ptsP Phosphoenolpyruvate-protein phosphotransferase PtsP in Pseudomonas putida [Q88CN5]

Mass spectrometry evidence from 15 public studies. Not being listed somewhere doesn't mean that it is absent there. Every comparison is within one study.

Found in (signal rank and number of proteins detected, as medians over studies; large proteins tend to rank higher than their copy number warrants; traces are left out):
cultured cells [no. 390 of 2000 (14 studies, middle half 300 to 460)]

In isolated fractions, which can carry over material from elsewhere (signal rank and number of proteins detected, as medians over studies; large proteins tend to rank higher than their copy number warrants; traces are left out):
cultured cells, membranes [no. 240 of 2400 (1 study)]

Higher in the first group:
membrane-enriched fraction of cultured Pseudomonas putida BIRD-1 ΔaepXVW mutant cells | 2-aminoethylphosphonate as sole phosphorus source vs low phosphate | 1.8x (n=3)
Pseudomonas putida KT2440 wild-type strain cultures | acetate vs glucose as carbon source | 1.7x (n=3)